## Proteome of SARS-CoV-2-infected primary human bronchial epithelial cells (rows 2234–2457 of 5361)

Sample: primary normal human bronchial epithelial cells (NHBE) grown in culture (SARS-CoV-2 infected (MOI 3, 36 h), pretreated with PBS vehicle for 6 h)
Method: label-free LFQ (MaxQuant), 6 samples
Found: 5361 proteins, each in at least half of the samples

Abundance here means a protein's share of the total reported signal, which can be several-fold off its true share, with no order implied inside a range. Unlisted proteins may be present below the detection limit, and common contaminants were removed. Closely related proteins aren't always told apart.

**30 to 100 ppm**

| gene name | protein |
| --- | --- |
| ABCF3 | ATP-binding cassette sub-family F member 3 |
| ACAD9 | Complex I assembly factor ACAD9, mitochondrial |
| ACSL1 | Long-chain-fatty-acid--CoA ligase 1 |
| ACTL6A | Actin-like protein 6A |
| AKR1B10 | Aldo-keto reductase family 1 member B10 |
| AP1M2 | AP-1 complex subunit mu-2 |
| ARHGEF37 | Rho guanine nucleotide exchange factor 37 |
| ARL3 | ADP-ribosylation factor-like protein 3 |
| ATP6V1C1 | V-type proton ATPase subunit C 1 |
| BOP1 | Ribosome biogenesis protein BOP1 |
| BRIX1 | Ribosome biogenesis protein BRX1 homolog |
| CASP7 | Caspase-7 |
| CBL | E3 ubiquitin-protein ligase CBL |
| CCN1 | CCN family member 1 |
| CHERP | Calcium homeostasis endoplasmic reticulum protein |
| CZIB | CXXC motif containing zinc binding protein |
| DHCR7 | 7-dehydrocholesterol reductase |
| EIF4EBP1 | Eukaryotic translation initiation factor 4E-binding protein 1 |
| FKBP8 | Peptidyl-prolyl cis-trans isomerase FKBP8 |
| GULP1 | PTB domain-containing engulfment adapter protein 1 |
| IMPDH1 | Inosine-5'-monophosphate dehydrogenase 1 |
| ITPRID2 | Protein ITPRID2 |
| LACTB | Serine beta-lactamase-like protein LACTB, mitochondrial |
| LIPA | Lysosomal acid lipase/cholesteryl ester hydrolase |
| METAP2 | Methionine aminopeptidase 2 |
| MFF | Mitochondrial fission factor |
| MGAT1 | Alpha-1,3-mannosyl-glycoprotein 2-beta-N-acetylglucosaminyltransferase |
| MMS19 | MMS19 nucleotide excision repair protein homolog |
| MRPL4 | Large ribosomal subunit protein uL4m |
| MRPS28 | Small ribosomal subunit protein bS1m |
| NDUFA10 | NADH dehydrogenase [ubiquinone] 1 alpha subcomplex subunit 10, mitochondrial |
| NT5C3A | Cytosolic 5'-nucleotidase 3A |
| PI3 | Elafin |
| PMM2 | Phosphomannomutase 2 |
| PPFIA1 | Liprin-alpha-1 |
| PPID | Peptidyl-prolyl cis-trans isomerase D |
| PPM1A | Protein phosphatase 1A |
| PRUNE1 | Exopolyphosphatase PRUNE1 |
| RBM47 | RNA-binding protein 47 |
| RPRD1B | Regulation of nuclear pre-mRNA domain-containing protein 1B |
| RPTN | Repetin |
| SLC9A1 | Sodium/hydrogen exchanger 1 |
| SMAP | Small acidic protein |
| SMAP1 | Stromal membrane-associated protein 1 |
| SNRPB2 | U2 small nuclear ribonucleoprotein B'' |
| TBC1D5 | TBC1 domain family member 5 |
| TIMM50 | Mitochondrial import inner membrane translocase subunit TIM50 |
| TMCO1 | Calcium load-activated calcium channel |
| TMEM256 | Transmembrane protein 256 |
| TPRG1L | Tumor protein p63-regulated gene 1-like protein |
| TRIOBP | TRIO and F-actin-binding protein |
| TRIP11 | Thyroid receptor-interacting protein 11 |
| WDR11 | WD repeat-containing protein 11 |
| WIPF2 | WAS/WASL-interacting protein family member 2 |
| ZC3H15 | Zinc finger CCCH domain-containing protein 15 |
| ZNF207 | BUB3-interacting and GLEBS motif-containing protein ZNF207 |
| ZNF638 | Zinc finger protein 638 |
| ZNRD2 | Protein ZNRD2 |
| ZPR1 | Zinc finger protein ZPR1 |

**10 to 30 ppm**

| symbol | description | organism |
| --- | --- | --- |
| ACAA2 | 3-ketoacyl-CoA thiolase, mitochondrial | Homo sapiens |
| ACSL4 | Long-chain-fatty-acid--CoA ligase 4 | Homo sapiens |
| AGO2 | Protein argonaute-2 | Homo sapiens |
| ANK3 | Ankyrin-3 | Homo sapiens |
| ANO6 | Anoctamin-6 | Homo sapiens |
| ARFGAP2 | ADP-ribosylation factor GTPase-activating protein 2 | Homo sapiens |
| ARFIP2 | Arfaptin-2 | Homo sapiens |
| ARHGAP35 | Rho GTPase-activating protein 35 | Homo sapiens |
| ARHGEF10 | Rho guanine nucleotide exchange factor 10 | Homo sapiens |
| ARHGEF10L | Rho guanine nucleotide exchange factor 10-like protein | Homo sapiens |
| ARHGEF12 | Rho guanine nucleotide exchange factor 12 | Homo sapiens |
| ASAP2 | Arf-GAP with SH3 domain, ANK repeat and PH domain-containing protein 2 | Homo sapiens |
| ASMTL | Probable bifunctional dTTP/UTP pyrophosphatase/methyltransferase protein | Homo sapiens |
| ATL2 | Atlastin-2 | Homo sapiens |
| ATP1B3 | Sodium/potassium-transporting ATPase subunit beta-3 | Homo sapiens |
| BCAT2 | Branched-chain-amino-acid aminotransferase, mitochondrial | Homo sapiens |
| BCL2L13 | Bcl-2-like protein 13 | Homo sapiens |
| BIRC6 | Dual E2 ubiquitin-conjugating enzyme/E3 ubiquitin-protein ligase BIRC6 | Homo sapiens |
| BSDC1 | BSD domain-containing protein 1 | Homo sapiens |
| C11orf68 | UPF0696 protein C11orf68 | Homo sapiens |
| CAMK2G | Calcium/calmodulin-dependent protein kinase type II subunit gamma | Homo sapiens |
| CARMIL1 | F-actin-uncapping protein LRRC16A | Homo sapiens |
| CCDC9B | Coiled-coil domain-containing protein 9B | Homo sapiens |
| CCNH | Cyclin-H | Homo sapiens |
| CD82 | CD82 antigen | Homo sapiens |
| CERS2 | Ceramide synthase 2 | Homo sapiens |
| CIAO2B | Cytosolic iron-sulfur assembly component 2B | Homo sapiens |
| CLPTM1L | Lipid scramblase CLPTM1L | Homo sapiens |
| COG2 | Conserved oligomeric Golgi complex subunit 2 | Homo sapiens |
| COG5 | Conserved oligomeric Golgi complex subunit 5 | Homo sapiens |
| COPS7A | COP9 signalosome complex subunit 7a | Homo sapiens |
| CSPG4 | Chondroitin sulfate proteoglycan 4 | Homo sapiens |
| CSTF3 | Cleavage stimulation factor subunit 3 | Homo sapiens |
| CTPS2 | CTP synthase 2 | Homo sapiens |
| DAG1 | Dystroglycan 1 | Homo sapiens |
| DARS2 | Aspartate--tRNA ligase, mitochondrial | Homo sapiens |
| DCTN3 | Dynactin subunit 3 | Homo sapiens |
| DDX23 | Probable ATP-dependent RNA helicase DDX23 | Homo sapiens |
| DENND10/DENND10P1 | DENN domain-containing protein 10 | Homo sapiens |
| DHX38 | Pre-mRNA-splicing factor ATP-dependent RNA helicase PRP16 | Homo sapiens |
| DIS3L2 | DIS3-like exonuclease 2 | Homo sapiens |
| DNPH1 | 5-hydroxymethyl-dUMP N-hydrolase | Homo sapiens |
| DOCK6 | Dedicator of cytokinesis protein 6 | Homo sapiens |
| DOHH | Deoxyhypusine hydroxylase | Homo sapiens |
| DYNLT1 | Dynein light chain Tctex-type 1 | Homo sapiens |
| ECE1 | Endothelin-converting enzyme 1 | Homo sapiens |
| ECI1 | Enoyl-CoA delta isomerase 1, mitochondrial | Homo sapiens |
| EI24 | Etoposide-induced protein 2.4 homolog | Homo sapiens |
| ENDOD1 | Endonuclease domain-containing 1 protein | Homo sapiens |
| ERGIC2 | Endoplasmic reticulum-Golgi intermediate compartment protein 2 | Homo sapiens |
| EXOC8 | Exocyst complex component 8 | Homo sapiens |
| FAM25G/FAM25C/FAM25A | Protein FAM25G | Homo sapiens |
| FAM91A1 | Protein FAM91A1 | Homo sapiens |
| FKBP15 | FK506-binding protein 15 | Homo sapiens |
| FKBP2 | Peptidyl-prolyl cis-trans isomerase FKBP2 | Homo sapiens |
| FMR1 | Fragile X messenger ribonucleoprotein 1 | Homo sapiens |
| GNA13 | Guanine nucleotide-binding protein subunit alpha-13 | Homo sapiens |
| GNAI3 | Guanine nucleotide-binding protein G(i) subunit alpha-3 | Homo sapiens |
| GNAQ | Guanine nucleotide-binding protein G(q) subunit alpha | Homo sapiens |
| GNL1 | Guanine nucleotide-binding protein-like 1 | Homo sapiens |
| GRB7 | Growth factor receptor-bound protein 7 | Homo sapiens |
| GRSF1 | G-rich sequence factor 1 | Homo sapiens |
| GSTM3 | Glutathione S-transferase Mu 3 | Homo sapiens |
| GTPBP1 | GTP-binding protein 1 | Homo sapiens |
| HBS1L | HBS1-like protein | Homo sapiens |
| IMPA1 | Inositol monophosphatase 1 | Homo sapiens |
| IPO9 | Importin-9 | Homo sapiens |
| IVD | Isovaleryl-CoA dehydrogenase, mitochondrial | Homo sapiens |
| LAMC1 | Laminin subunit gamma-1 | Homo sapiens |
| LLGL2 | LLGL scribble cell polarity complex component 2 | Homo sapiens |
| LSM14A | Protein LSM14 homolog A | Homo sapiens |
| LYPLAL1 | Lysophospholipase-like protein 1 | Homo sapiens |
| M | Membrane protein | Severe acute respiratory syndrome coronavirus |
| MACC1 | Metastasis-associated in colon cancer protein 1 | Homo sapiens |
| MACROH2A2 | Core histone macro-H2A.2 | Homo sapiens |
| MAGT1 | Dolichyl-diphosphooligosaccharide--protein glycosyltransferase subunit MAGT1 | Homo sapiens |
| MAN1B1 | Endoplasmic reticulum mannosyl-oligosaccharide 1,2-alpha-mannosidase | Homo sapiens |
| MAP2K4 | Dual specificity mitogen-activated protein kinase kinase 4 | Homo sapiens |
| MAP4K5 | Mitogen-activated protein kinase kinase kinase kinase 5 | Homo sapiens |
| MAPRE2 | Microtubule-associated protein RP/EB family member 2 | Homo sapiens |
| MIA2 | Melanoma inhibitory activity protein 2 | Homo sapiens |
| MLEC | Malectin | Homo sapiens |
| MMAB | Corrinoid adenosyltransferase MMAB | Homo sapiens |
| MOB4 | MOB-like protein phocein | Homo sapiens |
| MPI | Mannose-6-phosphate isomerase | Homo sapiens |
| MRPS5 | Small ribosomal subunit protein uS5m | Homo sapiens |
| MT-CO2 | Cytochrome c oxidase subunit 2 | Homo sapiens |
| MTHFD2 | Bifunctional methylenetetrahydrofolate dehydrogenase/cyclohydrolase, mitochondrial | Homo sapiens |
| MYG1 | MYG1 exonuclease | Homo sapiens |
| NAPG | Gamma-soluble NSF attachment protein | Homo sapiens |
| NDUFC2/NDUFC2-KCTD14 | NADH dehydrogenase [ubiquinone] 1 subunit C2 | Homo sapiens |
| NIT1 | Deaminated glutathione amidase | Homo sapiens |
| NOTCH1 | Neurogenic locus notch homolog protein 1 | Homo sapiens |
| NT5C | 5'(3')-deoxyribonucleotidase, cytosolic type | Homo sapiens |
| NT5DC1 | 5'-nucleotidase domain-containing protein 1 | Homo sapiens |
| NUDCD3 | NudC domain-containing protein 3 | Homo sapiens |
| NUDT19 | Acyl-coenzyme A diphosphatase NUDT19 | Homo sapiens |
| NUDT9 | ADP-ribose pyrophosphatase, mitochondrial | Homo sapiens |
| OCLN | Occludin | Homo sapiens |
| OGFR | Opioid growth factor receptor | Homo sapiens |
| ORMDL2 | ORM1-like protein 2 | Homo sapiens |
| OS9 | Protein OS-9 | Homo sapiens |
| PLCH2 | 1-phosphatidylinositol 4,5-bisphosphate phosphodiesterase eta-2 | Homo sapiens |
| POLR2E | DNA-directed RNA polymerases I, II, and III subunit RPABC1 | Homo sapiens |
| PRPF40A | Pre-mRNA-processing factor 40 homolog A | Homo sapiens |
| PRSS22 | Brain-specific serine protease 4 | Homo sapiens |
| PSPC1 | Paraspeckle component 1 | Homo sapiens |
| PTPN13 | Tyrosine-protein phosphatase non-receptor type 13 | Homo sapiens |
| PWP1 | Periodic tryptophan protein 1 homolog | Homo sapiens |
| RAB35 | Ras-related protein Rab-35 | Homo sapiens |
| RAB38 | Ras-related protein Rab-38 | Homo sapiens |
| REPS1 | RalBP1-associated Eps domain-containing protein 1 | Homo sapiens |
| RGS10 | Regulator of G-protein signaling 10 | Homo sapiens |
| RIPK1 | Receptor-interacting serine/threonine-protein kinase 1 | Homo sapiens |
| RMDN3 | Regulator of microtubule dynamics protein 3 | Homo sapiens |
| RPA2 | Replication protein A 32 kDa subunit | Homo sapiens |
| RPL26L1 | Ribosomal protein uL24-like | Homo sapiens |
| RPS27L | Ribosomal protein eS27-like | Homo sapiens |
| SACM1L | Phosphatidylinositol-3-phosphatase SAC1 | Homo sapiens |
| SART1 | U4/U6.U5 tri-snRNP-associated protein 1 | Homo sapiens |
| SCD5 | Stearoyl-CoA desaturase 5 | Homo sapiens |
| SCO1 | Protein SCO1 homolog, mitochondrial | Homo sapiens |
| SGPL1 | Sphingosine-1-phosphate lyase 1 | Homo sapiens |
| SH2D3A | SH2 domain-containing protein 3A | Homo sapiens |
| SH3BP5L | SH3 domain-binding protein 5-like | Homo sapiens |
| SKIC3 | Superkiller complex protein 3 | Homo sapiens |
| SLAIN2 | SLAIN motif-containing protein 2 | Homo sapiens |
| SLC12A4 | Solute carrier family 12 member 4 | Homo sapiens |
| SLMAP | Sarcolemmal membrane-associated protein | Homo sapiens |
| SMARCD2 | SWI/SNF-related matrix-associated actin-dependent regulator of chromatin subfamily D member 2 | Homo sapiens |
| SMC1A | Structural maintenance of chromosomes protein 1A | Homo sapiens |
| SMC3 | Structural maintenance of chromosomes protein 3 | Homo sapiens |
| SNAP29 | Synaptosomal-associated protein 29 | Homo sapiens |
| SNX33 | Sorting nexin-33 | Homo sapiens |
| SPATS2 | Spermatogenesis-associated serine-rich protein 2 | Homo sapiens |
| SPG7 | Mitochondrial inner membrane m-AAA protease component paraplegin | Homo sapiens |
| SRSF5 | Serine/arginine-rich splicing factor 5 | Homo sapiens |
| STK3 | Serine/threonine-protein kinase 3 | Homo sapiens |
| STRN4 | Striatin-4 | Homo sapiens |
| SUCLG2 | Succinate--CoA ligase [GDP-forming] subunit beta, mitochondrial | Homo sapiens |
| TACC1 | Transforming acidic coiled-coil-containing protein 1 | Homo sapiens |
| TACO1 | Translational activator of cytochrome c oxidase 1 | Homo sapiens |
| TEP1 | Telomerase protein component 1 | Homo sapiens |
| THOC3 | THO complex subunit 3 | Homo sapiens |
| THUMPD1 | THUMP domain-containing protein 1 | Homo sapiens |
| TMCC3 | Transmembrane and coiled-coil domain protein 3 | Homo sapiens |
| TMEM109 | Voltage-gated monoatomic cation channel TMEM109 | Homo sapiens |
| TMEM205 | Transmembrane protein 205 | Homo sapiens |
| TMX1 | Thioredoxin-related transmembrane protein 1 | Homo sapiens |
| TOR4A | Torsin-4A | Homo sapiens |
| TRIM47 | E3 ubiquitin-protein ligase TRIM47 | Homo sapiens |
| TRIO | Triple functional domain protein | Homo sapiens |
| TSFM | Elongation factor Ts, mitochondrial | Homo sapiens |
| UBE3C | Ubiquitin-protein ligase E3C | Homo sapiens |
| UBXN6 | UBX domain-containing protein 6 | Homo sapiens |
| UEVLD | Ubiquitin-conjugating enzyme E2 variant 3 | Homo sapiens |
| UFC1 | Ubiquitin-fold modifier-conjugating enzyme 1 | Homo sapiens |
| UTP20 | Small subunit processome component 20 homolog | Homo sapiens |
| VPS37A | Vacuolar protein sorting-associated protein 37A | Homo sapiens |
| VSNL1 | Visinin-like protein 1 | Homo sapiens |
| VWA8 | von Willebrand factor A domain-containing protein 8 | Homo sapiens |
| WASHC4 | WASH complex subunit 4 | Homo sapiens |
| WNK1 | Serine/threonine-protein kinase WNK1 | Homo sapiens |
| ZNF326 | DBIRD complex subunit ZNF326 | Homo sapiens |
| ZNF598 | E3 ubiquitin-protein ligase ZNF598 | Homo sapiens |